glutaminase (GLS) in Macaca fascicularis

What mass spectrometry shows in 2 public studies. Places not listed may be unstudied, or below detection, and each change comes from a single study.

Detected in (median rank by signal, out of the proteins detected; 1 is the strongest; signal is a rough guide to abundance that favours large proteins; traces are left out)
cerebral cortex; no. 200 of 5300 (1 study)
spinal cord; no. 660 of 5200 (1 study)

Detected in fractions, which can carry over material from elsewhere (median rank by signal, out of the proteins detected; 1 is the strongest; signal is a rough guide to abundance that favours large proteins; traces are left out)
cerebral cortex, synaptosomes; no. 320 of 7900 (1 study)